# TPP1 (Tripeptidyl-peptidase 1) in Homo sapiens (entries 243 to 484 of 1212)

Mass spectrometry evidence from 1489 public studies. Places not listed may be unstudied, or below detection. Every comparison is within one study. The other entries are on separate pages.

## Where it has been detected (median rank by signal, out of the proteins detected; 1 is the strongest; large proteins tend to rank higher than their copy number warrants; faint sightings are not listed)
- regulatory T cells; rank 640 of 3100 (1 study)
- white blood cells; rank 530 of 2100 (2 studies, 270 to 790)
- C3A cells; rank 680 of 3400 (1 study)
- heart; rank 690 of 3500 (4 studies, 260 to 1300)
- astrocytes (Homo sapiens with Human immunodeficiency virus 1 with Severe acute respiratory syndrome coronavirus 2); rank 870 of 5600 (1 study)
- UPMM3 cells; rank 660 of 3200 (1 study)
- peripheral blood mononuclear cells; rank 920 of 6100 (4 studies, 250 to 1400)
- conventional CD4+ T cells; rank 640 of 3000 (1 study)
- melanoma tumor; rank 610 of 2700 (1 study)
- colorectal adenoma; rank 930 of 6300 (2 studies, 560 to 1300)
- Tig120 fibroblasts; rank 690 of 3500 (1 study)
- dental pulp stem cells; rank 780 of 4400 (1 study)
- skin; rank 520 of 1900 (14 studies, middle half 310 to 1100)
- kidney stone; rank 240 of 400 (1 study)
- internal thoracic artery endothelial cells; rank 660 of 3000 (1 study)
- NCI-H2030 cells; rank 920 of 5600 (2 studies, 560 to 1300)
- meningioma; rank 440 of 1300 (2 studies, 99 to 780)
- carotid atherosclerotic plaque; rank 670 of 3000 (2 studies, 400 to 950)
- ocular surface; rank 490 of 1600 (1 study)
- HFFF2 cells; rank 1000 of 6700 (1 study)
- cortex-derived Silk-Ovarioids; rank 300 of 580 (1 study)
- epithelium overlying fibroblastic foci; rank 620 of 2500 (1 study)
- SW1463 cells; rank 1100 of 8600 (1 study)
- blastocyst; rank 940 of 5800 (1 study)
- gingival crevicular fluid (Homo sapiens with microbial community); rank 620 of 2500 (1 study)
- naive B cells; rank 720 of 3300 (2 studies, 460 to 970)
- leukemic stem/progenitor cells; rank 1100 of 7800 (1 study)
- anus; rank 640 of 2600 (1 study)
- anterior lens capsule; rank 930 of 5500 (1 study)
- BJ-5ta cells; rank 1000 of 6400 (1 study)
- CHP-212 cells; rank 560 of 1900 (1 study)
- type 2 skeletal muscle fibers; rank 560 of 1900 (1 study)
- LX-2 cells; rank 1100 of 7300 (2 studies, 730 to 1500)
- prefrontal cortex; rank 520 of 1600 (3 studies, 480 to 3400)
- adipose tissue mast cells; rank 710 of 3000 (1 study)
- ML-2 cells; rank 990 of 5800 (1 study)
- OCI-AML2 cells; rank 1000 of 6100 (1 study)
- OMM2.3 cells; rank 750 of 3300 (1 study)
- foreskin fibroblasts; rank 720 of 3000 (3 studies, 170 to 4100)
- cultured cancer cells; rank 1200 of 8300 (1 study)
- naive T cells; rank 960 of 5400 (1 study)
- LP-1 cells; rank 1200 of 8100 (1 study)
- temporal cortex; rank 910 of 4800 (2 studies, 660 to 1200)
- cardiac microtissue; rank 750 of 3300 (1 study)
- 92-1 cells; rank 710 of 2900 (1 study)
- jejunal enterocytes; rank 1000 of 6200 (1 study)
- mammary gland; rank 400 of 950 (1 study)
- brown adipocytes; rank 730 of 3100 (1 study)
- liver spheroids; rank 810 of 3700 (2 studies, 710 to 910)
- midbrain organoids; rank 880 of 4400 (2 studies, 750 to 1000)
- iPSC-derived midbrain progenitor cells; rank 1100 of 6700 (1 study)
- prostate; rank 670 of 2500 (3 studies, 420 to 950)
- cerebral thrombus; rank 310 of 530 (1 study)
- OVSAHO cells; rank 940 of 5000 (1 study)
- iPSC-derived cardiomyocytes; rank 1000 of 6000 (7 studies, 420 to 1900)
- HepAD38 cells; rank 890 of 4400 (1 study)
- MM.1S cells; rank 1000 of 5600 (8 studies, middle half 790 to 1800)
- endometrial stromal cells; rank 480 of 1300 (1 study)
- gastric tumor tissue immune cells; rank 540 of 1600 (1 study)
- MOLM-13 cells; rank 1000 of 5800 (3 studies, 820 to 1500)
- nasal epithelium ALI culture; rank 900 of 4300 (1 study)
- RPMI-8226 cells; rank 920 of 4500 (2 studies, 600 to 1200)
- Burkitt lymphoma tumor; rank 960 of 4900 (1 study)
- EOL-1 cells; rank 1100 of 5900 (1 study)
- NB4 cells; rank 970 of 4900 (2 studies, 650 to 1300)
- Huh7 xenograft tumor (Homo sapiens with Mus musculus); rank 920 of 4400 (1 study)
- LNCaP cells; rank 1100 of 6000 (7 studies, 480 to 1600)
- LN-229 cells; rank 620 of 2000 (2 studies, 360 to 880)
- skin-derived mast cells; rank 890 of 4100 (1 study)
- small airway; rank 720 of 2600 (1 study)
- leukocytes; rank 420 of 880 (1 study)
- CD4+ T cells; rank 1200 of 7700 (3 studies, 700 to 1400)
- H1299 cells; rank 1200 of 7300 (3 studies, 970 to 4400)
- pancreatic tumor stroma; rank 620 of 1900 (1 study)
- left atrium; rank 1000 of 5300 (1 study)
- epidermis; rank 670 of 2300 (3 studies, 200 to 1200)
- MDA-MB-415 cells; rank 900 of 4000 (1 study)
- jejunal enteroids; rank 1200 of 6700 (1 study)
- BT12 cells; rank 690 of 2400 (1 study)
- pancreas; rank 850 of 3600 (6 studies, 99 to 1100)
- type 1 skeletal muscle fibers; rank 620 of 1900 (1 study)
- OCI-AML5 cells; rank 1100 of 5900 (1 study)
- memory T cells; rank 1100 of 5500 (1 study)
- HepG2 cells; rank 1100 of 5800 (21 studies, middle half 680 to 1400)
- skin fibroblasts; rank 970 of 4500 (6 studies, 330 to 1500)
- blood platelets; rank 630 of 1900 (3 studies, 500 to 1100)
- iPSC-derived astrocytes (Homo sapiens with JC polyomavirus); rank 1300 of 7600 (1 study)
- skin mast cells; rank 780 of 2900 (1 study)
- mobilized peripheral blood CD34+ cells; rank 1300 of 8300 (1 study)
- breast; rank 750 of 2600 (5 studies, 370 to 1600)
- nasal epithelium ALI culture (Homo sapiens with Severe acute respiratory syndrome coronavirus 2); rank 960 of 4300 (1 study)
- activated CD4+ T cells; rank 860 of 3400 (1 study)
- exocrine pancreas parenchyma; rank 730 of 2500 (1 study)
- astrocytes (Homo sapiens with Severe acute respiratory syndrome coronavirus 2); rank 1100 of 5600 (1 study)
- teratoma; rank 870 of 3400 (1 study)
- brain microvascular endothelial cells; rank 1000 of 4900 (5 studies, 710 to 1800)
- MD55A3 cells; rank 1300 of 7700 (1 study)
- cerebellum; rank 910 of 3700 (5 studies, 690 to 990)
- alveoli; rank 560 of 1400 (1 study)
- saliva; rank 420 of 790 (5 studies, 330 to 520)
- HSMM-C3 cells; rank 960 of 4100 (1 study)
- WI-38 cells; rank 750 of 2500 (1 study)
- endothelial cells; rank 770 of 2700 (2 studies, 410 to 1100)
- retinal pigment epithelium; rank 1300 of 7100 (1 study)
- MRC-5 cells; rank 900 of 3600 (2 studies, 130 to 1700)
- umbilical vein endothelial cells; rank 970 of 4100 (6 studies, 470 to 1600)
- iPSC-derived midbrain dopaminergic neurons; rank 1200 of 6800 (2 studies, 1200 to 1300)
- olfactory bulb; rank 840 of 3000 (2 studies, 320 to 1300)
- iPSC-derived retinal pigment epithelium; rank 1300 of 7600 (1 study)
- coronary artery smooth muscle cells; rank 910 of 3600 (2 studies, 830 to 990)
- kidney cortex; rank 1000 of 4600 (2 studies, 780 to 1300)
- subcutaneous adipose tissue; rank 850 of 3100 (4 studies, 470 to 1800)
- HL-60 cells; rank 1100 of 5300 (5 studies, 650 to 1900)
- visceral adipose tissue; rank 730 of 2300 (3 studies, 410 to 760)
- cerebral organoids; rank 1200 of 5700 (8 studies, middle half 810 to 1500)
- giant cell tumor of bone cells; rank 1300 of 7000 (1 study)
- Panc-1 cells; rank 1100 of 5300 (9 studies, middle half 980 to 2000)
- adipocytes; rank 850 of 3000 (1 study)
- MM6 cells; rank 1200 of 5900 (1 study)
- ascending colon; rank 740 of 2300 (1 study)
- kidney tubulointerstitium; rank 1300 of 6800 (1 study)
- chorionic villi; rank 530 of 1100 (2 studies, 390 to 660)
- glomeruli; rank 620 of 1600 (3 studies, 240 to 620)
- WM239A cells; rank 1300 of 7200 (1 study)
- air-liquid interface bronchial epithelial cultures (Homo sapiens with Rhinovirus C); rank 690 of 1900 (1 study)
- prostate cancer cells; rank 1300 of 7100 (3 studies, 1300 to 1600)
- myoblasts; rank 820 of 2700 (2 studies, 660 to 970)
- KURAMOCHI cells; rank 1100 of 5100 (1 study)
- ovarian carcinoma; rank 1000 of 4400 (1 study)
- myospheres; rank 780 of 2500 (1 study)
- OVCAR-3 cells; rank 1400 of 7300 (3 studies, 780 to 3400)
- Capan-2 cells; rank 940 of 3600 (2 studies, 670 to 1200)
- valve interstitial cells; rank 1400 of 7600 (1 study)
- ileum; rank 940 of 3500 (1 study)
- blood; rank 740 of 2200 (2 studies, 290 to 1200)
- mitral valve; rank 870 of 3000 (1 study)
- 2102Ep cells; rank 900 of 3200 (1 study)
- duodenum; rank 590 of 1300 (2 studies, 280 to 900)
- granulosa cells; rank 1000 of 4000 (4 studies, 550 to 1400)
- nasal mucosa; rank 480 of 860 (1 study)
- myotubes; rank 820 of 2500 (3 studies, 580 to 960)
- premotor cortex; rank 990 of 3700 (1 study)
- distal colon; rank 640 of 1600 (1 study)
- SK-HEP-1 cells; rank 990 of 3600 (1 study)
- inner limiting membrane; rank 420 of 670 (1 study)
- retina; rank 1100 of 4100 (2 studies, 770 to 1300)
- epidermal keratinocytes; rank 900 of 2900 (3 studies, 570 to 2000)
- trophoblast stem cells; rank 1200 of 5200 (2 studies, 320 to 2100)
- trigeminal ganglion; rank 790 of 2300 (1 study)
- infrarenal aorta; rank 800 of 2300 (1 study)
- adipose-derived stem cells; rank 920 of 3100 (1 study)
- bronchial epithelial cells (Homo sapiens with Severe acute respiratory syndrome-related coronavirus); rank 1200 of 5400 (1 study)
- bone marrow plasma cells; rank 1200 of 4900 (2 studies, 100 to 2300)
- DKFZ-BT40 cells; rank 1300 of 5600 (1 study)
- aortic smooth muscle cells; rank 1200 of 5300 (1 study)
- bile; rank 760 of 2000 (2 studies, 700 to 830)
- skeletal muscle fibers; rank 770 of 2100 (6 studies, 540 to 2100)
- pancreatic tumor epithelium; rank 960 of 3200 (1 study)
- pancreatic cancer cell lines; rank 1000 of 3500 (1 study)
- CuFi-5 cells; rank 1000 of 3700 (1 study)
- HFE145 cells; rank 840 of 2400 (1 study)
- proximal colon; rank 680 of 1600 (1 study)
- HSC-6 cells; rank 990 of 3200 (1 study)
- right atrium; rank 1300 of 5200 (2 studies, 950 to 1600)
- RPTEC/TERT1 cells; rank 1000 of 3300 (2 studies)
- cortical organoids; rank 1200 of 4900 (4 studies, 790 to 2000)
- meninges; rank 920 of 2800 (2 studies, 530 to 1300)
- H1944 cells; rank 900 of 2700 (1 study)
- myoblasts (Homo sapiens with Zika virus); rank 1000 of 3300 (1 study)
- stem cell-derived islets; rank 1200 of 4700 (1 study)
- skin organoid epidermis; rank 1500 of 7100 (1 study)
- endometrium; rank 1100 of 4000 (1 study)
- K562 cells; rank 1400 of 5800 (23 studies, middle half 900 to 2000)
- GAMG cells; rank 1500 of 7000 (2 studies, 860 to 2100)
- NT2-D1 cells; rank 1200 of 4800 (1 study)
- RH36 cells; rank 1200 of 4300 (1 study)
- osteoblasts; rank 1500 of 7100 (1 study)
- A-498 cells; rank 1600 of 7400 (1 study)
- PC-3 cells; rank 1400 of 6400 (9 studies, middle half 1100 to 1800)
- enteroids; rank 1400 of 6300 (1 study)
- TEX cells; rank 1500 of 6800 (1 study)
- 22Rv1 cells; rank 1300 of 5100 (8 studies, middle half 930 to 1700)
- ileal surface epithelium; rank 590 of 1100 (1 study)
- bone marrow mesenchymal stem cells; rank 1100 of 4000 (3 studies, 980 to 2100)
- chorionic villus; rank 470 of 680 (1 study)
- SK-MEL-239 cells; rank 1200 of 4700 (1 study)
- umbilical cord blood; rank 850 of 2200 (1 study)
- KGN cells; rank 1200 of 4100 (3 studies, 710 to 1700)
- ME-1 cells; rank 1400 of 5800 (1 study)
- gingival epithelial cells; rank 620 of 1100 (1 study)
- OE33 cells; rank 1200 of 4600 (2 studies, 960 to 1500)
- colon organoids; rank 1100 of 3300 (3 studies, 790 to 2400)
- SCC-25 cells; rank 1100 of 3300 (1 study)
- sural nerve; rank 560 of 920 (1 study)
- NIH:OVCAR-3 cells; rank 1300 of 4900 (1 study)
- astrocytes; rank 1200 of 4000 (3 studies, 1200 to 2000)
- lymph node; rank 830 of 2000 (1 study)
- pericytes (Homo sapiens with Severe acute respiratory syndrome coronavirus 2); rank 1500 of 6500 (1 study)
- RKO cells; rank 1500 of 6600 (4 studies, 1100 to 1900)
- bronchial epithelial cells (Homo sapiens with Severe acute respiratory syndrome coronavirus 2); rank 1400 of 5400 (1 study)
- HEK293A cells; rank 1300 of 4400 (1 study)
- mesenchymal stem cells; rank 1400 of 5100 (4 studies, 650 to 4300)
- alveolar type 2 epithelial cells; rank 970 of 2600 (1 study)
- SU.86.86 cells; rank 1700 of 7900 (1 study)
- H1975 cells; rank 1100 of 3000 (1 study)
- glioblastoma stem cells; rank 1000 of 2900 (2 studies, 820 to 1300)
- intestinal epithelial cell monolayers; rank 1400 of 5500 (1 study)
- mural thrombus; rank 800 of 1700 (1 study)
- pancreatic stellate cells; rank 1000 of 2800 (2 studies, 900 to 1100)
- PLB-985 cells; rank 1500 of 5900 (1 study)
- pericytes (Homo sapiens with Human immunodeficiency virus 1 with Severe acute respiratory syndrome coronavirus 2); rank 1600 of 6500 (1 study)
- iPSC-derived neurons; rank 1600 of 6900 (5 studies, 780 to 3500)
- uterine fluid; rank 970 of 2400 (1 study)
- dermal interstitial fluid; rank 700 of 1300 (1 study)
- T47D cells; rank 1300 of 4200 (8 studies, middle half 1000 to 1500)
- bone marrow mesenchymal progenitor cells; rank 1200 of 3500 (1 study)
- DLD-1 cells; rank 1400 of 4600 (7 studies, 1100 to 2000)
- ACH-3P cells; rank 1000 of 2600 (1 study)
- skeletal muscle; rank 1000 of 2600 (12 studies, middle half 760 to 1600)
- intermediate monocytes; rank 1300 of 4100 (1 study)
- olfactory mucosa; rank 1200 of 3300 (1 study)
- amniotic fluid cells; rank 840 of 1800 (3 studies, 330 to 880)
- SKM-1 cells; rank 1600 of 6000 (1 study)
- Caco-2 cells; rank 1400 of 4900 (6 studies, 210 to 3600)
- fibroblastic foci; rank 910 of 2000 (2 studies, 210 to 1600)
- stem cell-derived cardiomyocyte aggregates; rank 1300 of 4000 (1 study)
- KYSE-270 cells; rank 1900 of 8300 (1 study)
- tubulointerstitium; rank 730 of 1300 (1 study)
- B cells; rank 1400 of 4400 (2 studies, 550 to 2200)
- exocrine pancreas; rank 1600 of 5800 (2 studies, 910 to 2200)
- organotypic epidermis; rank 1700 of 6700 (1 study)
- HT-29 cells; rank 1900 of 8300 (4 studies, 1600 to 2400)
- Calu-3 cells; rank 1800 of 7400 (2 studies, 1200 to 2400)
- SCaBER cells; rank 1500 of 5400 (1 study)
- iPSC-derived cardiac cells; rank 1700 of 6800 (1 study)
- germinal vesicle oocytes; rank 1600 of 6000 (1 study)
- SK-N-SH cells; rank 1200 of 3300 (1 study)
- thymus; rank 1100 of 3100 (1 study)
- cancer-associated fibroblasts; rank 1700 of 6700 (2 studies, 940 to 2500)
- keratinocytes; rank 1300 of 4100 (6 studies, 600 to 2500)
- AMO-1 cells; rank 1500 of 5300 (1 study)
- HT-1080 cells; rank 1500 of 5000 (5 studies, 760 to 3300)